== Ino80, Chromatin-remodeling ATPase INO80 in Drosophila melanogaster [Q9VDY1] ==

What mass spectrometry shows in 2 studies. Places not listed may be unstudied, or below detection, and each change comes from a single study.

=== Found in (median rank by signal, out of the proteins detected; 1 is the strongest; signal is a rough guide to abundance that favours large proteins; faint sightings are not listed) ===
* prepupa: no. 4800 of 6900 (1 study)

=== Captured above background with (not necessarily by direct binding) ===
* hangover-FLAG anti-FLAG IP vs untagged control anti-FLAG IP [nuclear extracts of Drosophila S2 cells]: 4.9x (n=3)
* hangover-GFP anti-GFP IP vs untagged control anti-GFP IP [nuclear extracts of Drosophila S2 cells]: 52x (n=3)